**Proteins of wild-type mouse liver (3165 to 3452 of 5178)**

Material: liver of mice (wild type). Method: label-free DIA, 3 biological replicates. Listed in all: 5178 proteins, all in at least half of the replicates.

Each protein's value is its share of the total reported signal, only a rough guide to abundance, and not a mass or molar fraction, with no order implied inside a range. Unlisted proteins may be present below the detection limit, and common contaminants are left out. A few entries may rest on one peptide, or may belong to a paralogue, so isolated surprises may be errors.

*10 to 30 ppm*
Aasdhppt (L-aminoadipate-semialdehyde dehydrogenase-phosphopantetheinyl transferase); Abcd1 (ATP-binding cassette sub-family D member 1); Abhd15 (Protein ABHD15); Abi1 (Abl interactor 1); Actr10 (Actin-related protein 10); Adam10 (Disintegrin and metalloproteinase domain-containing protein 10); Add3 (Gamma-adducin); Agt (Angiotensinogen); Amdhd2 (N-acetylglucosamine-6-phosphate deacetylase); Arih2 (E3 ubiquitin-protein ligase ARIH2); Arpin (Arpin); Atg16l1 (Autophagy-related protein 16-1); Atxn2l (Ataxin-2-like protein); Aurkaip1 (Small ribosomal subunit protein mS38); B4galt1 (Beta-1,4-galactosyltransferase 1); Bclaf1 (Bcl-2-associated transcription factor 1); Bco2 (Carotenoid-cleaving dioxygenase, mitochondrial); Bcs1l (Mitochondrial chaperone BCS1); Cfdp1 (Craniofacial development protein 1); Cgnl1 (Cingulin-like protein 1); Chtop (Chromatin target of PRMT1 protein).
Chuk (Inhibitor of nuclear factor kappa-B kinase subunit alpha); Ciao2a (Cytosolic iron-sulfur assembly component 2A); Cldn1 (Claudin-1); Clec2d (C-type lectin domain family 2 member D); Clec4g (C-type lectin domain family 4 member G); Clptm1l (Lipid scramblase CLPTM1L); Cog7 (Conserved oligomeric Golgi complex subunit 7); Col6a1 (Collagen alpha-1(VI) chain); Col6a2 (Collagen alpha-2(VI) chain); Cox16 (Cytochrome c oxidase assembly protein COX16 homolog, mitochondrial); Cpsf2 (Cleavage and polyadenylation specificity factor subunit 2); Cryzl1 (Quinone oxidoreductase-like protein 1); Csnk2a2 (Casein kinase II subunit alpha'); Ctdsp1 (Carboxy-terminal domain RNA polymerase II polypeptide A small phosphatase 1); Ctso (Cathepsin O); Ctss (Cathepsin S); Cyb5d2 (Neuferricin); Daam1 (Disheveled-associated activator of morphogenesis 1); Dab2 (Disabled homolog 2); Dctn4 (Dynactin subunit 4); Dennd10 (DENN domain-containing protein 10).
Dhrsx (Polyprenol dehydrogenase); Dhx29 (ATP-dependent RNA helicase DHX29); Dhx36 (ATP-dependent DNA/RNA helicase DHX36); Diaph2 (Protein diaphanous homolog 2); Dio1 (Type I iodothyronine deiodinase); Dmac2l (ATP synthase subunit s, mitochondrial); Dnajb2 (DnaJ homolog subfamily B member 2); Dnajc7 (DnaJ homolog subfamily C member 7); Dolpp1 (Dolichyldiphosphatase 1); Dr1 (Protein Dr1); Drap1 (Dr1-associated corepressor); Dsc2 (Desmocollin-2); Efr3a (Protein EFR3 homolog A); Elac2 (Zinc phosphodiesterase ELAC protein 2); Eno2 (Gamma-enolase); Enpp4 (Bis(5'-adenosyl)-triphosphatase enpp4); Epdr1 (Mammalian ependymin-related protein 1); Erg28 (Ergosterol biosynthetic protein 28 homolog); Ergic2 (Endoplasmic reticulum-Golgi intermediate compartment protein 2); Exoc7 (Exocyst complex component 7); Exosc8 (Exosome complex component RRP43).
Faf1 (FAS-associated factor 1); Fam3c (Protein FAM3C); Farp2 (FERM, ARHGEF and pleckstrin domain-containing protein 2); Fbln5 (Fibulin-5); Fcsk (L-fucose kinase); Fhit (Bis(5'-adenosyl)-triphosphatase); Fmo2 (Dimethylaniline monooxygenase [N-oxide-forming] 2); Fn3k (Fructosamine-3-kinase); Gak (Cyclin-G-associated kinase); Gatad2a (Transcriptional repressor p66 alpha); Gatb (Glutamyl-tRNA(Gln) amidotransferase subunit B, mitochondrial); Gcc1 (GRIP and coiled-coil domain-containing protein 1); Glyr1 (Cytokine-like nuclear factor N-PAC); Gnl1 (Guanine nucleotide-binding protein-like 1); Gpat4 (Glycerol-3-phosphate acyltransferase 4); Gpcpd1 (Glycerophosphocholine phosphodiesterase GPCPD1); Grwd1 (Glutamate-rich WD repeat-containing protein 1); Gsk3b (Glycogen synthase kinase-3 beta); Hars2 (Histidine--tRNA ligase, mitochondrial); Hdac2 (Histone deacetylase 2); Hectd3 (E3 ubiquitin-protein ligase HECTD3).
Hook3 (Protein Hook homolog 3); Hspbp1 (Hsp70-binding protein 1); Ier3ip1 (Immediate early response 3-interacting protein 1); Ifih1 (Interferon-induced helicase C domain-containing protein 1); Inf2 (Inverted formin-2); Ipo4 (Importin-4); Ipo9 (Importin-9); Itih3 (Inter-alpha-trypsin inhibitor heavy chain H3); Itpr2 (Inositol 1,4,5-trisphosphate-gated calcium channel ITPR2); Ivns1abp (Influenza virus NS1A-binding protein homolog); Kdsr (3-ketodihydrosphingosine reductase); Kif1b (Kinesin-like protein KIF1B); Lamtor1 (Ragulator complex protein LAMTOR1); Lamtor3 (Ragulator complex protein LAMTOR3); Lamtor5 (Ragulator complex protein LAMTOR5); Lipt1 (Lipoyl amidotransferase LIPT1, mitochondrial); Lman2l (VIP36-like protein); Lrp1b (Low-density lipoprotein receptor-related protein 1B); Lsm3 (U6 snRNA-associated Sm-like protein LSm3); Magee1 (Melanoma-associated antigen E1); Mapre3 (Microtubule-associated protein RP/EB family member 3).
Mecp2 (Methyl-CpG-binding protein 2); Mgat1 (Alpha-1,3-mannosyl-glycoprotein 2-beta-N-acetylglucosaminyltransferase); Mob1b/Mob1a (MOB kinase activator 1B); Mocs2 (Molybdopterin synthase catalytic subunit); Mocs3 (Adenylyltransferase and sulfurtransferase MOCS3); Mrpl3 (Large ribosomal subunit protein uL3m); Mrpl34 (Large ribosomal subunit protein bL34m); Mrpl50 (Large ribosomal subunit protein mL50); Mtfr1l (Mitochondrial fission regulator 1-like); Mtss1 (Protein MTSS 1); Mtus1 (Microtubule-associated tumor suppressor 1 homolog); Myo9b (Unconventional myosin-IXb); Naa25 (N-alpha-acetyltransferase 25, NatB auxiliary subunit); Nadk (NAD kinase); Nanp (N-acylneuraminate-9-phosphatase); Nasp (Nuclear autoantigenic sperm protein); Nat10 (RNA cytidine acetyltransferase); Nipsnap2 (Protein NipSnap homolog 2); Nmnat3 (Nicotinamide/nicotinic acid mononucleotide adenylyltransferase 3); Nmrk1 (Nicotinamide riboside kinase 1); Nop10 (H/ACA ribonucleoprotein complex subunit 3).
Nt5c3a (Cytosolic 5'-nucleotidase 3A); Ntpcr (Cancer-related nucleoside-triphosphatase homolog); Nudt16 (U8 snoRNA-decapping enzyme); Nudt4 (Diphosphoinositol polyphosphate phosphohydrolase 2); Numa1 (Nuclear mitotic apparatus protein 1); Nup62 (Nuclear pore glycoprotein p62); Nup93 (Nuclear pore complex protein Nup93); Nup98 (Nuclear pore complex protein Nup98-Nup96); Nxf1 (Nuclear RNA export factor 1); Oasl1 (2'-5'-oligoadenylate synthase-like protein 1); Oasl2 (2'-5'-oligoadenylate synthase-like protein 2); Optn (Optineurin); Osbpl8 (Oxysterol-binding protein-related protein 8); Osgep (tRNA N6-adenosine threonylcarbamoyltransferase); P01637 (Ig kappa chain V-V region T1); Pank2/Pank1/Pank3 (Pantothenate kinase 2, mitochondrial); Parp12 (Protein mono-ADP-ribosyltransferase PARP12); Pde2a (cGMP-dependent 3',5'-cyclic phosphodiesterase); Pds5b (Sister chromatid cohesion protein PDS5 homolog B); Pi4ka (Phosphatidylinositol 4-kinase alpha); Plscr1 (Phospholipid scramblase 1).
Ppie (Peptidyl-prolyl cis-trans isomerase E); Ppil1 (Peptidyl-prolyl cis-trans isomerase-like 1); Ppm1g (Protein phosphatase 1G); Ppm1k (Protein phosphatase Mn(2+)-dependent 1K); Ppp2r2c (Serine/threonine-protein phosphatase 2A 55 kDa regulatory subunit B gamma isoform); Ppp6r1 (Serine/threonine-protein phosphatase 6 regulatory subunit 1); Prkab1 (5'-AMP-activated protein kinase subunit beta-1); Prpf4 (U4/U6 small nuclear ribonucleoprotein Prp4); Prune1 (Exopolyphosphatase PRUNE1); Psen1/Psen2 (Presenilin-1); Ptcd2 (Pentatricopeptide repeat-containing protein 2, mitochondrial); Pxn (Paxillin); Rab24 (Ras-related protein Rab-24); Rabggtb (Geranylgeranyl transferase type-2 subunit beta); Rabif (Guanine nucleotide exchange factor MSS4); Rars2 (Probable arginine--tRNA ligase, mitochondrial); Rbm12 (RNA-binding protein 12); Rbm4/Rbm4b (RNA-binding protein 4); Rbms1 (RNA-binding motif, single-stranded-interacting protein 1); Rcn1 (Reticulocalbin-1); Rela (Transcription factor p65).
Rilp (Rab-interacting lysosomal protein); Rnf13 (E3 ubiquitin-protein ligase RNF13); Rnf14 (E3 ubiquitin-protein ligase RNF14); Rnf181 (E3 ubiquitin-protein ligase RNF181); Rnmt (mRNA cap guanine-N(7) methyltransferase); Rpa2 (Replication protein A 32 kDa subunit); Rps6ka1/Rps6ka3 (Ribosomal protein S6 kinase alpha-1); Sars2 (Serine--tRNA ligase, mitochondrial); Sart1 (U4/U6.U5 tri-snRNP-associated protein 1); Saysd1 (SAYSvFN domain-containing protein 1); Scrib (Protein scribble homolog); Scyl1 (N-terminal kinase-like protein); Seh1l (Nucleoporin SEH1); Serpinb1a (Leukocyte elastase inhibitor A); Serpind1 (Heparin cofactor 2); Sgpp1 (Sphingosine-1-phosphate phosphatase 1); Sil1 (Nucleotide exchange factor SIL1); Slc30a7 (Zinc transporter 7); Slc35b1 (Solute carrier family 35 member B1); Slc39a11 (Zinc transporter ZIP11); Slc44a2 (Choline transporter-like protein 2).
Slmap (Sarcolemmal membrane-associated protein); Snrnp40 (U5 small nuclear ribonucleoprotein 40 kDa protein); Snx4 (Sorting nexin-4); Sod3 (Extracellular superoxide dismutase [Cu-Zn]); Spns1 (Protein spinster homolog 1); Srsf9 (Serine/arginine-rich splicing factor 9); Ssu72 (RNA polymerase II subunit A C-terminal domain phosphatase SSU72); Stam (Signal transducing adapter molecule 1); Stard4 (StAR-related lipid transfer protein 4); Stk24 (Serine/threonine-protein kinase 24); Stk38l/Stk38 (Serine/threonine-protein kinase 38-like); Stx17 (Syntaxin-17); Stx4 (Syntaxin-4); Tgoln1 (Trans-Golgi network integral membrane protein 1); Thtpa (Thiamine-triphosphatase); Tmem41b (Transmembrane protein 41B); Tmem9 (Proton-transporting V-type ATPase complex assembly regulator TMEM9); Tmx3 (Protein disulfide-isomerase TMX3); Tns2 (Tensin-2); Tomm34 (Mitochondrial import receptor subunit TOM34); Tor2a (Torsin-2A).
Tra2a (Transformer-2 protein homolog alpha); Trappc1 (Trafficking protein particle complex subunit 1); Trim14 (Tripartite motif-containing protein 14); Tspan31 (Tetraspanin-31); Tsr2 (Pre-rRNA-processing protein TSR2 homolog); Ttc1 (Tetratricopeptide repeat protein 1); Ttc39b (Tetratricopeptide repeat protein 39B); Txlna (Alpha-taxilin); Uba6 (Ubiquitin-like modifier-activating enzyme 6); Ube2g2 (Ubiquitin-conjugating enzyme E2 G2); Ube2h (Ubiquitin-conjugating enzyme E2 H); Ubtf (Nucleolar transcription factor 1); Uqcc2 (Ubiquinol-cytochrome c reductase complex assembly factor 2); Vcpip1 (Deubiquitinating protein VCPIP1); Vps16 (Vacuolar protein sorting-associated protein 16 homolog); Vps28 (Vacuolar protein sorting-associated protein 28 homolog); Vps33a (Vacuolar protein sorting-associated protein 33A); Vps45 (Vacuolar protein sorting-associated protein 45); Vta1 (Vacuolar protein sorting-associated protein VTA1 homolog); Yif1b (Protein YIF1B); Yipf5 (Protein YIPF5).
Ythdf3 (YTH domain-containing family protein 3); Znf326 (DBIRD complex subunit ZNF326); Znf706 (Zinc finger protein 706).

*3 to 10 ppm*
Ablim3 (Actin-binding LIM protein 3); Aip (AH receptor-interacting protein); Alas1 (5-aminolevulinate synthase, non-specific, mitochondrial); Armt1 (Damage-control phosphatase ARMT1); Aspa (Aspartoacylase); Bst2 (Bone marrow stromal antigen 2); Cda (Cytidine deaminase); Chac2 (Putative glutathione-specific gamma-glutamylcyclotransferase 2); Coq4 (Ubiquinone biosynthesis protein COQ4 homolog, mitochondrial); Ctif (CBP80/20-dependent translation initiation factor); Dhx30 (ATP-dependent RNA helicase DHX30); Enoph1 (Enolase-phosphatase E1); Fhl1 (Four and a half LIM domains protein 1); Hgsnat (Heparan-alpha-glucosaminide N-acetyltransferase); Kank2 (KN motif and ankyrin repeat domain-containing protein 2); Man1a2/Man1a1 (Mannosyl-oligosaccharide 1,2-alpha-mannosidase IB); Mid1ip1 (Mid1-interacting protein 1).
Ncbp1 (Nuclear cap-binding protein subunit 1); Nudt3 (Diphosphoinositol polyphosphate phosphohydrolase 1); Nudt6 (Nucleoside diphosphate-linked moiety X motif 6); Pex11b (Peroxisomal membrane protein 11B); Pgam5 (Serine/threonine-protein phosphatase PGAM5, mitochondrial); Pgap1 (GPI inositol-deacylase); Plekha6 (Pleckstrin homology domain-containing family A member 6); Ppip5k2 (Inositol hexakisphosphate and diphosphoinositol-pentakisphosphate kinase 2); Ppp1cc (Serine/threonine-protein phosphatase PP1-gamma catalytic subunit); Rac2 (Ras-related C3 botulinum toxin substrate 2); Rasip1 (Ras-interacting protein 1); Rcc2 (Protein RCC2); Rhbdf1 (Inactive rhomboid protein 1); Rwdd1 (RWD domain-containing protein 1); Sh3glb1 (Endophilin-B1); Sigirr (Single Ig IL-1-related receptor); Slco2a1 (Solute carrier organic anion transporter family member 2A1).
Smad2 (Mothers against decapentaplegic homolog 2); Spag7 (Sperm-associated antigen 7); Srrm1 (Serine/arginine repetitive matrix protein 1); Srsf4 (Serine/arginine-rich splicing factor 4); Stab1 (Stabilin-1); Stat6 (Signal transducer and transcription activator 6); Stra6l (Stimulated by retinoic acid gene 6 protein-like); Tbc1d5 (TBC1 domain family member 5); Tmem230 (Transmembrane protein 230); Tradd (Tumor necrosis factor receptor type 1-associated DEATH domain protein); U2surp (U2 snRNP-associated SURP motif-containing protein); Ube2e2 (Ubiquitin-conjugating enzyme E2 E2); Uros (Uroporphyrinogen-III synthase); Usp24 (Ubiquitin carboxyl-terminal hydrolase 24); Vav2 (Guanine nucleotide exchange factor VAV2); Washc1 (WASH complex subunit 1); Wasl (Actin nucleation-promoting factor WASL).
Wdr91 (WD repeat-containing protein 91); Wwp1/Itch (NEDD4-like E3 ubiquitin-protein ligase WWP1); Yap1 (Transcriptional coactivator YAP1).